# LOC100811399 – glycerophosphodiester phosphodiesterase in Glycine max

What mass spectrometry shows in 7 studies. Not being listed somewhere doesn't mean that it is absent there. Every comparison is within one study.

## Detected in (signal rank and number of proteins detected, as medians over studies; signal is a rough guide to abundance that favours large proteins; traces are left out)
- leaf  no. 220 of 1800 (4 studies, 160 to 320)
- leaf (Glycine max with Tetranychus urticae)  no. 400 of 840 (1 study)
- root  no. 1000 of 5500 (1 study)
- alternative protein food  no. 1400 of 4300 (1 study)
- seed  no. 2000 of 3500 (1 study)